Mytilus galloprovincialis MGAL_10B062845 – Myosin heavy chain

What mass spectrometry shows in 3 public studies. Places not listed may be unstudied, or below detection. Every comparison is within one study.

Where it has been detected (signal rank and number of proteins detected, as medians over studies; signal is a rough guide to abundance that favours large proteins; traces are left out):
* hemocytes	#3 of 1100 (1 study)
* gill	#9 of 3600 (1 study)
* oocytes	#29 of 2700 (1 study)